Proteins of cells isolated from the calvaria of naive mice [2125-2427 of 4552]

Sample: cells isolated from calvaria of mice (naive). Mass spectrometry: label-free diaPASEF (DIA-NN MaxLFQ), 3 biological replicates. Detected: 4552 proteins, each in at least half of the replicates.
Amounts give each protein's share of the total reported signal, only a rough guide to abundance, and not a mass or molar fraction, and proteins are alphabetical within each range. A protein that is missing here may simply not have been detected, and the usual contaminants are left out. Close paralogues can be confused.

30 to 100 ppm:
{"gene": "Aacs", "protein_name": "Acetoacetyl-CoA synthetase"}
{"gene": "Abhd11", "protein_name": "sn-1-specific diacylglycerol lipase ABHD11"}
{"gene": "Acat2", "protein_name": "Acetyl-CoA acetyltransferase, cytosolic"}
{"gene": "Acp6", "protein_name": "Lysophosphatidic acid phosphatase type 6"}
{"gene": "Acsl6", "protein_name": "Long-chain-fatty-acid--CoA ligase 6"}
{"gene": "Adgrg3", "protein_name": "Adhesion G protein-coupled receptor G3"}
{"gene": "Adrm1", "protein_name": "Proteasomal ubiquitin receptor ADRM1"}
{"gene": "Adsl", "protein_name": "Adenylosuccinate lyase"}
{"gene": "Agk", "protein_name": "Acylglycerol kinase, mitochondrial"}
{"gene": "Aimp1", "protein_name": "Aminoacyl tRNA synthase complex-interacting multifunctional protein 1"}
{"gene": "Aldh16a1", "protein_name": "Aldehyde dehydrogenase family 16 member A1"}
{"gene": "Aldh1b1", "protein_name": "Aldehyde dehydrogenase X, mitochondrial"}
{"gene": "Anxa8", "protein_name": "Annexin A8"}
{"gene": "Aoc3", "protein_name": "Amine oxidase [copper-containing] 3"}
{"gene": "Ap1s2", "protein_name": "AP-1 complex subunit sigma-2"}
{"gene": "Appl1", "protein_name": "DCC-interacting protein 13-alpha"}
{"gene": "Arf5", "protein_name": "ADP-ribosylation factor 5"}
{"gene": "Arfgap2", "protein_name": "ADP-ribosylation factor GTPase-activating protein 2"}
{"gene": "Arfgef2", "protein_name": "Brefeldin A-inhibited guanine nucleotide-exchange protein 2"}
{"gene": "Arhgap9", "protein_name": "ArhGAP9"}
{"gene": "Arid1a", "protein_name": "AT-rich interactive domain-containing protein 1A"}
{"gene": "Arl3", "protein_name": "ADP-ribosylation factor-like protein 3"}
{"gene": "Arr3", "protein_name": "Arrestin-C"}
{"gene": "Asb6", "protein_name": "Ankyrin repeat and SOCS box protein 6"}
{"gene": "Atf1/Creb1", "protein_name": "Cyclic AMP-dependent transcription factor ATF-1"}
{"gene": "Atg3", "protein_name": "Ubiquitin-like-conjugating enzyme ATG3"}
{"gene": "Bid", "protein_name": "BH3-interacting domain death agonist"}
{"gene": "Bles03", "protein_name": "UPF0696 protein C11orf68 homolog"}
{"gene": "Brix1", "protein_name": "Ribosome biogenesis protein BRX1 homolog"}
{"gene": "Brk1", "protein_name": "Protein BRICK1"}
{"gene": "Bud23", "protein_name": "18S rRNA (guanine-N(7))-methyltransferase"}
{"gene": "Bzw2", "protein_name": "eIF5-mimic protein 1"}
{"gene": "Cald1", "protein_name": "Caldesmon 1"}
{"gene": "Cars1", "protein_name": "Cysteine--tRNA ligase, cytoplasmic"}
{"gene": "Cast", "protein_name": "Calpastatin"}
{"gene": "Ccar2", "protein_name": "Cell cycle and apoptosis regulator protein 2"}
{"gene": "Ccdc171", "protein_name": "Coiled-coil domain-containing protein 171"}
{"gene": "Cd48", "protein_name": "CD48 antigen"}
{"gene": "Cd84", "protein_name": "SLAM family member 5"}
{"gene": "Cd93", "protein_name": "Complement component C1q receptor"}
{"gene": "Cdc40", "protein_name": "Pre-mRNA-processing factor 17"}
{"gene": "Cdca8", "protein_name": "Borealin"}
{"gene": "Cdk6", "protein_name": "Cyclin-dependent kinase 6"}
{"gene": "Cep63", "protein_name": "Centrosomal protein of 63 kDa"}
{"gene": "Cept1", "protein_name": "Choline/ethanolaminephosphotransferase 1"}
{"gene": "Cggbp1", "protein_name": "CGG triplet repeat-binding protein 1"}
{"gene": "Chchd3", "protein_name": "MICOS complex subunit Mic19"}
{"gene": "Chmp2a", "protein_name": "Charged multivesicular body protein 2a"}
{"gene": "Chmp3", "protein_name": "Charged multivesicular body protein 3"}
{"gene": "Chmp4b", "protein_name": "Charged multivesicular body protein 4b"}
{"gene": "Chordc1", "protein_name": "Cysteine and histidine-rich domain-containing protein 1"}
{"gene": "Chp1", "protein_name": "Calcineurin B homologous protein 1"}
{"gene": "Ckap5", "protein_name": "Cytoskeleton-associated protein 5"}
{"gene": "Cmtr1", "protein_name": "Cap-specific mRNA (nucleoside-2'-O-)-methyltransferase 1"}
{"gene": "Commd3", "protein_name": "COMM domain-containing protein 3"}
{"gene": "Comt", "protein_name": "Catechol O-methyltransferase"}
{"gene": "Copg1", "protein_name": "Coatomer subunit gamma-1"}
{"gene": "Cops5", "protein_name": "COP9 signalosome complex subunit 5"}
{"gene": "Cpsf3", "protein_name": "Cleavage and polyadenylation specificity factor subunit 3"}
{"gene": "Cr1l", "protein_name": "Complement component receptor 1-like protein"}
{"gene": "Crtap", "protein_name": "Cartilage-associated protein"}
{"gene": "Csf2ra", "protein_name": "Granulocyte-macrophage colony-stimulating factor receptor subunit alpha"}
{"gene": "Ctcf", "protein_name": "Transcriptional repressor CTCF"}
{"gene": "Ctnnbl1", "protein_name": "Beta-catenin-like protein 1"}
{"gene": "Ctsc", "protein_name": "Dipeptidyl peptidase 1"}
{"gene": "Cul4a", "protein_name": "Cullin-4A"}
{"gene": "Cwc15", "protein_name": "Spliceosome-associated protein CWC15 homolog"}
{"gene": "Cyth4", "protein_name": "Cytohesin-4"}
{"gene": "Czib", "protein_name": "CXXC motif containing zinc binding protein"}
{"gene": "Ddah2", "protein_name": "Putative hydrolase DDAH2"}
{"gene": "Ddx23", "protein_name": "RNA helicase"}
{"gene": "Ddx3y/Ddx3x", "protein_name": "ATP-dependent RNA helicase DDX3Y"}
{"gene": "Dera", "protein_name": "Deoxyribose-phosphate aldolase"}
{"gene": "Dhx36", "protein_name": "ATP-dependent DNA/RNA helicase DHX36"}
{"gene": "Dock11", "protein_name": "Dedicator of cytokinesis protein 11"}
{"gene": "Dpep1", "protein_name": "Dipeptidase 1"}
{"gene": "Dpf2", "protein_name": "Zinc finger protein ubi-d4"}
{"gene": "Dpt", "protein_name": "Dermatopontin"}
{"gene": "Dst", "protein_name": "Dystonin"}
{"gene": "Eef2k", "protein_name": "Eukaryotic elongation factor 2 kinase"}
{"gene": "Efhd1/Efhd2", "protein_name": "EF-hand domain-containing protein D1"}
{"gene": "Eif5b", "protein_name": "Eukaryotic translation initiation factor 5B"}
{"gene": "Elp1", "protein_name": "Elongator complex protein 1"}
{"gene": "Endod1", "protein_name": "Endonuclease domain-containing 1 protein"}
{"gene": "Ephx1", "protein_name": "Epoxide hydrolase 1"}
{"gene": "Ergic1", "protein_name": "Endoplasmic reticulum-Golgi intermediate compartment protein 1"}
{"gene": "Esyt2", "protein_name": "Extended synaptotagmin-2"}
{"gene": "Fam162a", "protein_name": "Protein FAM162A"}
{"gene": "Fbxo30", "protein_name": "F-box only protein 30"}
{"gene": "Fcrla", "protein_name": "Fc receptor-like A"}
{"gene": "Fes", "protein_name": "Tyrosine-protein kinase Fes/Fps"}
{"gene": "Fgd1", "protein_name": "FYVE, RhoGEF and PH domain-containing protein 1"}
{"gene": "Fgd3", "protein_name": "FYVE, RhoGEF and PH domain-containing protein 3"}
{"gene": "Flii", "protein_name": "Protein flightless-1 homolog"}
{"gene": "Fryl", "protein_name": "FRY-like transcription coactivator"}
{"gene": "Fxn", "protein_name": "Frataxin, mitochondrial"}
{"gene": "Fxr1", "protein_name": "RNA-binding protein FXR1"}
{"gene": "Galnt10", "protein_name": "Polypeptide N-acetylgalactosaminyltransferase 10"}
{"gene": "Gapvd1", "protein_name": "GTPase-activating protein and VPS9 domain-containing protein 1"}
{"gene": "Gid8", "protein_name": "Glucose-induced degradation protein 8 homolog"}
{"gene": "Gigyf1", "protein_name": "GRB10-interacting GYF protein 1"}
{"gene": "Gla", "protein_name": "Alpha-galactosidase A"}
{"gene": "Glrx5", "protein_name": "Glutaredoxin-related protein 5, mitochondrial"}
{"gene": "Glul", "protein_name": "Glutamine synthetase"}
{"gene": "Glyr1", "protein_name": "Cytokine-like nuclear factor N-PAC"}
{"gene": "Gm21876", "protein_name": "Predicted gene, 21876"}
{"gene": "Gmip", "protein_name": "GEM-interacting protein"}
{"gene": "Gmpr2", "protein_name": "GMP reductase 2"}
{"gene": "Gnpda1", "protein_name": "Glucosamine-6-phosphate deaminase 1"}
{"gene": "Golgb1", "protein_name": "Golgi autoantigen, golgin subfamily b, macrogolgin 1"}
{"gene": "Grpel1", "protein_name": "GrpE protein homolog 1, mitochondrial"}
{"gene": "Gtpbp1", "protein_name": "GTP-binding protein 1"}
{"gene": "Hectd1", "protein_name": "E3 ubiquitin-protein ligase HECTD1"}
{"gene": "Hgh1", "protein_name": "Protein HGH1 homolog"}
{"gene": "Hint2", "protein_name": "Adenosine 5'-monophosphoramidase HINT2"}
{"gene": "Hmgn2", "protein_name": "Non-histone chromosomal protein HMG-17"}
{"gene": "Hspa14", "protein_name": "Heat shock 70 kDa protein 14"}
{"gene": "Htatip2", "protein_name": "Protein HTATIP2"}
{"gene": "Htra2", "protein_name": "Serine protease HTRA2, mitochondrial"}
{"gene": "Ift56", "protein_name": "Intraflagellar transport protein 56"}
{"gene": "Igfals", "protein_name": "Insulin-like growth factor-binding protein complex acid labile subunit"}
{"gene": "Ilkap", "protein_name": "Integrin-linked kinase-associated serine/threonine phosphatase 2C"}
{"gene": "Impdh1", "protein_name": "Inosine-5'-monophosphate dehydrogenase 1"}
{"gene": "Inpp1", "protein_name": "Inositol polyphosphate 1-phosphatase"}
{"gene": "Ints3", "protein_name": "Integrator complex subunit 3"}
{"gene": "Itga4", "protein_name": "Integrin alpha-4"}
{"gene": "Itprip", "protein_name": "Inositol 1,4,5-trisphosphate receptor-interacting protein"}
{"gene": "Kcnab2", "protein_name": "Voltage-gated potassium channel subunit beta-2"}
{"gene": "Kpna3", "protein_name": "Importin subunit alpha-4"}
{"gene": "Lamtor1", "protein_name": "Ragulator complex protein LAMTOR1"}
{"gene": "Lamtor5", "protein_name": "Ragulator complex protein LAMTOR5"}
{"gene": "Lbp", "protein_name": "Lipopolysaccharide-binding protein"}
{"gene": "Lcmt1", "protein_name": "Leucine carboxyl methyltransferase 1"}
{"gene": "Lnpk", "protein_name": "Endoplasmic reticulum junction formation protein lunapark"}
{"gene": "Loxhd1", "protein_name": "Lipoxygenase homology domain-containing protein 1"}
{"gene": "Lyn", "protein_name": "Tyrosine-protein kinase Lyn"}
{"gene": "Man1a1", "protein_name": "Mannosyl-oligosaccharide 1,2-alpha-mannosidase IA"}
{"gene": "Man2a1", "protein_name": "Alpha-mannosidase 2"}
{"gene": "Manba", "protein_name": "Beta-mannosidase"}
{"gene": "Manf", "protein_name": "Mesencephalic astrocyte-derived neurotrophic factor"}
{"gene": "Matn4", "protein_name": "Matrilin-4"}
{"gene": "Med23", "protein_name": "Mediator of RNA polymerase II transcription subunit 23"}
{"gene": "Mfsd10", "protein_name": "Major facilitator superfamily domain-containing protein 10"}
{"gene": "Mia2", "protein_name": "Melanoma inhibitory activity protein 2"}
{"gene": "Mmtag2", "protein_name": "Multiple myeloma tumor-associated protein 2 homolog"}
{"gene": "Mob3a", "protein_name": "MOB kinase activator 3A"}
{"gene": "Mrto4", "protein_name": "mRNA turnover protein 4 homolog"}
{"gene": "Mtrr", "protein_name": "Methionine synthase reductase"}
{"gene": "Mydgf", "protein_name": "Myeloid-derived growth factor"}
{"gene": "Myl4", "protein_name": "Myosin light chain 4"}
{"gene": "Naa50", "protein_name": "N-alpha-acetyltransferase 50"}
{"gene": "Naaa", "protein_name": "N-acylethanolamine-hydrolyzing acid amidase"}
{"gene": "Naxe", "protein_name": "NAD(P)H-hydrate epimerase"}
{"gene": "Nbeal2", "protein_name": "Neurobeachin-like protein 2"}
{"gene": "Ncbp1", "protein_name": "Nuclear cap-binding protein subunit 1"}
{"gene": "Ncbp2", "protein_name": "Nuclear cap-binding protein subunit 2"}
{"gene": "Ndufa5", "protein_name": "NADH dehydrogenase [ubiquinone] 1 alpha subcomplex subunit 5"}
{"gene": "Ndufb1", "protein_name": "NADH dehydrogenase [ubiquinone] 1 beta subcomplex subunit 1"}
{"gene": "Ndufs5", "protein_name": "NADH dehydrogenase [ubiquinone] iron-sulfur protein 5"}
{"gene": "Nedd4l", "protein_name": "E3 ubiquitin-protein ligase NEDD4-like"}
{"gene": "Neo1", "protein_name": "Neogenin"}
{"gene": "Nfkb1", "protein_name": "Nuclear factor NF-kappa-B p105 subunit"}
{"gene": "Nfyc", "protein_name": "Nuclear transcription factor Y subunit gamma"}
{"gene": "Nhsl2", "protein_name": "NHS-like protein 2"}
{"gene": "Nipsnap2", "protein_name": "Protein NipSnap homolog 2"}
{"gene": "Nme3", "protein_name": "Nucleoside diphosphate kinase 3"}
{"gene": "Nmes1", "protein_name": "Normal mucosa of esophagus-specific gene 1 protein"}
{"gene": "Nmi", "protein_name": "N-myc-interactor"}
{"gene": "Nmt1", "protein_name": "Glycylpeptide N-tetradecanoyltransferase 1"}
{"gene": "Nop53", "protein_name": "Ribosome biogenesis protein NOP53"}
{"gene": "Npl", "protein_name": "N-acetylneuraminate lyase"}
{"gene": "Nptn", "protein_name": "Neuroplastin"}
{"gene": "Nt5c", "protein_name": "5'(3')-deoxyribonucleotidase, cytosolic type"}
{"gene": "Nucks1", "protein_name": "Nuclear ubiquitous casein and cyclin-dependent kinase substrate 1"}
{"gene": "Nup107", "protein_name": "Nuclear pore complex protein Nup107"}
{"gene": "Nup214", "protein_name": "Nuclear pore complex protein Nup214"}
{"gene": "Nup54", "protein_name": "Nuclear pore complex protein Nup54"}
{"gene": "Nup88", "protein_name": "Nuclear pore complex protein Nup88"}
{"gene": "Nxf1", "protein_name": "Nuclear RNA export factor 1"}
{"gene": "Orm1", "protein_name": "Alpha-1-acid glycoprotein 1"}
{"gene": "Paip1", "protein_name": "Polyadenylate-binding protein-interacting protein 1"}
{"gene": "Pals2", "protein_name": "Protein PALS2"}
{"gene": "Pbrm1", "protein_name": "Protein polybromo-1"}
{"gene": "Pcyox1l", "protein_name": "Prenylcysteine oxidase 1-like"}
{"gene": "Pdk3", "protein_name": "[Pyruvate dehydrogenase (acetyl-transferring)] kinase isozyme 3, mitochondrial"}
{"gene": "Pfdn1", "protein_name": "Prefoldin subunit 1"}
{"gene": "Pgm5", "protein_name": "Phosphoglucomutase-like protein 5"}
{"gene": "Phf5a", "protein_name": "PHD finger-like domain-containing protein 5A"}
{"gene": "Pik3r1", "protein_name": "Phosphatidylinositol 3-kinase regulatory subunit alpha"}
{"gene": "Pitpnb", "protein_name": "Phosphatidylinositol transfer protein beta isoform"}
{"gene": "Pkn1", "protein_name": "Serine/threonine-protein kinase N1"}
{"gene": "Plcb2", "protein_name": "1-phosphatidylinositol 4,5-bisphosphate phosphodiesterase beta-2"}
{"gene": "Plcg1", "protein_name": "1-phosphatidylinositol 4,5-bisphosphate phosphodiesterase gamma-1"}
{"gene": "Plch1", "protein_name": "1-phosphatidylinositol 4,5-bisphosphate phosphodiesterase eta-1"}
{"gene": "Plp2", "protein_name": "Proteolipid protein 2"}
{"gene": "Plpbp", "protein_name": "Pyridoxal phosphate homeostasis protein"}
{"gene": "Pls3", "protein_name": "Plastin-3"}
{"gene": "Pmpca", "protein_name": "Mitochondrial-processing peptidase subunit alpha"}
{"gene": "Pmpcb", "protein_name": "Mitochondrial-processing peptidase subunit beta"}
{"gene": "Pnpt1", "protein_name": "Polyribonucleotide nucleotidyltransferase 1, mitochondrial"}
{"gene": "Pon2", "protein_name": "Serum paraoxonase/arylesterase 2"}
{"gene": "Ppp2r2a", "protein_name": "Serine/threonine-protein phosphatase 2A 55 kDa regulatory subunit B alpha isoform"}
{"gene": "Ppp2r5d", "protein_name": "Serine/threonine-protein phosphatase 2A 56 kDa regulatory subunit"}
{"gene": "Ppp4c", "protein_name": "Serine/threonine-protein phosphatase 4 catalytic subunit"}
{"gene": "Preb", "protein_name": "Guanine nucleotide-exchange factor SEC12"}
{"gene": "Prg3", "protein_name": "Proteoglycan 3"}
{"gene": "Prpf3", "protein_name": "U4/U6 small nuclear ribonucleoprotein Prp3"}
{"gene": "Prpf40a", "protein_name": "Pre-mRNA-processing factor 40 homolog A"}
{"gene": "Prrc1", "protein_name": "Protein PRRC1"}
{"gene": "Prxl2a", "protein_name": "Peroxiredoxin-like 2A"}
{"gene": "Psmb5", "protein_name": "Proteasome subunit beta type-5"}
{"gene": "Ptgds", "protein_name": "Prostaglandin-H2 D-isomerase"}
{"gene": "Ptrh2", "protein_name": "Peptidyl-tRNA hydrolase 2, mitochondrial"}
{"gene": "Pts", "protein_name": "6-pyruvoyl tetrahydrobiopterin synthase"}
{"gene": "Purb", "protein_name": "Transcriptional regulator protein Pur-beta"}
{"gene": "QNG1", "protein_name": "Queuosine 5'-phosphate N-glycosylase/hydrolase"}
{"gene": "Rab1b", "protein_name": "Ras-related protein Rab-1B"}
{"gene": "Rab4b", "protein_name": "Ras-related protein Rab-4B"}
{"gene": "Rab8a", "protein_name": "Ras-related protein Rab-8A"}
{"gene": "Rab8b", "protein_name": "Ras-related protein Rab-8B"}
{"gene": "Rabif", "protein_name": "Guanine nucleotide exchange factor MSS4"}
{"gene": "Rad54b", "protein_name": "DNA repair and recombination protein RAD54B"}
{"gene": "Rbbp5", "protein_name": "Retinoblastoma-binding protein 5"}
{"gene": "Rcn1", "protein_name": "Reticulocalbin-1"}
{"gene": "Rcsd1", "protein_name": "CapZ-interacting protein"}
{"gene": "Rfc2", "protein_name": "Replication factor C subunit 2"}
{"gene": "Rfc5", "protein_name": "Replication factor C subunit 5"}
{"gene": "Rgs19", "protein_name": "Regulator of G-protein signaling 19"}
{"gene": "Rheb", "protein_name": "GTP-binding protein Rheb"}
{"gene": "Rnaseh2a", "protein_name": "Ribonuclease H2 subunit A"}
{"gene": "Rnaseh2c", "protein_name": "Ribonuclease H2 subunit C"}
{"gene": "Rnf128", "protein_name": "E3 ubiquitin-protein ligase RNF128"}
{"gene": "Rnmt", "protein_name": "mRNA cap guanine-N(7) methyltransferase"}
{"gene": "Rnps1", "protein_name": "RNA-binding protein with serine-rich domain 1"}
{"gene": "Rpe", "protein_name": "Ribulose-phosphate 3-epimerase"}
{"gene": "Rps6ka1", "protein_name": "Ribosomal protein S6 kinase alpha-1"}
{"gene": "Rragd/Rragc", "protein_name": "Ras-related GTP-binding protein D"}
{"gene": "Rtn4", "protein_name": "Reticulon-4"}
{"gene": "Rufy1", "protein_name": "RUN and FYVE domain-containing protein 1"}
{"gene": "Rusc2", "protein_name": "AP-4 complex accessory subunit RUSC2"}
{"gene": "Sacm1l", "protein_name": "Phosphatidylinositol-3-phosphatase SAC1"}
{"gene": "Samm50", "protein_name": "Sorting and assembly machinery component 50 homolog"}
{"gene": "Sash3", "protein_name": "SAM and SH3 domain-containing protein 3"}
{"gene": "Scfd1", "protein_name": "Sec1 family domain-containing protein 1"}
{"gene": "Sec23a", "protein_name": "Protein transport protein Sec23A"}
{"gene": "Sec63", "protein_name": "Translocation protein SEC63 homolog"}
{"gene": "Sephs2", "protein_name": "Selenide, water dikinase 2"}
{"gene": "Septin5", "protein_name": "Septin-5"}
{"gene": "Septin8", "protein_name": "Septin-8"}
{"gene": "Serpina3m", "protein_name": "Serine protease inhibitor A3M"}
{"gene": "Sf3b5", "protein_name": "Splicing factor 3B subunit 5"}
{"gene": "Sgta", "protein_name": "Small glutamine-rich tetratricopeptide repeat-containing protein alpha"}
{"gene": "Sipa1", "protein_name": "Signal-induced proliferation-associated protein 1"}
{"gene": "Slc25a1", "protein_name": "Tricarboxylate transport protein, mitochondrial"}
{"gene": "Smarca4", "protein_name": "SWI/SNF-related matrix-associated actin-dependent regulator of chromatin subfamily A member 4"}
{"gene": "Smarcd2", "protein_name": "SWI/SNF-related matrix-associated actin-dependent regulator of chromatin subfamily D member 2"}
{"gene": "Snrk", "protein_name": "SNF-related serine/threonine-protein kinase"}
{"gene": "Snx6", "protein_name": "Sorting nexin-6"}
{"gene": "Spag1", "protein_name": "Sperm-associated antigen 1"}
{"gene": "Sparcl1", "protein_name": "SPARC-like protein 1"}
{"gene": "Spi1", "protein_name": "Transcription factor PU.1"}
{"gene": "Spout1", "protein_name": "28S rRNA (uridine-N(3))-methyltransferase"}
{"gene": "Srp54", "protein_name": "Signal recognition particle subunit SRP54"}
{"gene": "Srp72", "protein_name": "Signal recognition particle subunit SRP72"}
{"gene": "Stat3", "protein_name": "Signal transducer and activator of transcription 3"}
{"gene": "Sting1", "protein_name": "Stimulator of interferon genes protein"}
{"gene": "Stk17b", "protein_name": "Serine/threonine-protein kinase 17B"}
{"gene": "Sumo1", "protein_name": "Small ubiquitin-related modifier 1"}
{"gene": "Supt5h", "protein_name": "Transcription elongation factor SPT5"}
{"gene": "Tbc1d10b", "protein_name": "TBC1 domain family member 10B"}
{"gene": "Tbc1d13", "protein_name": "TBC1 domain family member 13"}
{"gene": "Tbcb", "protein_name": "Tubulin-folding cofactor B"}
{"gene": "Tcof1", "protein_name": "Treacle protein"}
{"gene": "Tfam", "protein_name": "Transcription factor A, mitochondrial"}
{"gene": "Thop1", "protein_name": "Thimet oligopeptidase"}
{"gene": "Thumpd1", "protein_name": "THUMP domain-containing protein 1"}
{"gene": "Tial1", "protein_name": "Nucleolysin TIAR"}
{"gene": "Tie1", "protein_name": "Tyrosine-protein kinase receptor Tie-1"}
{"gene": "Timm9", "protein_name": "Mitochondrial import inner membrane translocase subunit Tim9"}
{"gene": "Tm9sf3", "protein_name": "Transmembrane 9 superfamily member 3"}
{"gene": "Tmed4", "protein_name": "Transmembrane emp24 domain-containing protein 4"}
{"gene": "Tmem30a", "protein_name": "Cell cycle control protein 50A"}
{"gene": "Tmx1", "protein_name": "Thioredoxin-related transmembrane protein 1"}
{"gene": "Tnfaip8", "protein_name": "Tumor necrosis factor alpha-induced protein 8"}
{"gene": "Tor1b", "protein_name": "Torsin-1B"}
{"gene": "Tst", "protein_name": "Thiosulfate sulfurtransferase"}
{"gene": "Tubb2b", "protein_name": "Tubulin beta-2B chain"}
{"gene": "Ube2b", "protein_name": "Ubiquitin-conjugating enzyme E2 B"}
{"gene": "Ube2c", "protein_name": "Ubiquitin-conjugating enzyme E2 C"}
{"gene": "Ubxn1", "protein_name": "UBX domain-containing protein 1"}
{"gene": "Ufc1", "protein_name": "Ubiquitin-fold modifier-conjugating enzyme 1"}
{"gene": "Uso1", "protein_name": "General vesicular transport factor p115"}
{"gene": "Usp4", "protein_name": "Ubiquitin carboxyl-terminal hydrolase 4"}
{"gene": "Vipas39", "protein_name": "Spermatogenesis-defective protein 39 homolog"}
{"gene": "Vwa5a", "protein_name": "von Willebrand factor A domain-containing protein 5A"}
{"gene": "Wdr26", "protein_name": "WD repeat-containing protein 26"}
{"gene": "Wdr5", "protein_name": "WD repeat-containing protein 5"}
{"gene": "Wipf1", "protein_name": "WAS/WASL-interacting protein family member 1"}
{"gene": "Wnk1", "protein_name": "Serine/threonine-protein kinase WNK1"}
{"gene": "Xrn2", "protein_name": "5'-3' exoribonuclease 2"}
{"gene": "Yy1", "protein_name": "Transcriptional repressor protein YY1"}
{"gene": "Zeb1", "protein_name": "Zinc finger E-box-binding homeobox 1"}
{"gene": "Zw10", "protein_name": "Centromere/kinetochore protein zw10 homolog"}